**1-acyl-sn-glycerol-3-phosphate acyltransferase (NCU00168) in Neurospora crassa [Q7RXP0]**

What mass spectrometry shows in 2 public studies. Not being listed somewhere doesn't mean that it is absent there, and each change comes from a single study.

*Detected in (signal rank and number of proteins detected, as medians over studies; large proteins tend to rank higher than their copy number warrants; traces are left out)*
cultured cells  no. 1600 of 2800 (1 study)
mycelium  no. 1900 of 3600 (1 study)
conidia  no. 2300 of 3600 (1 study)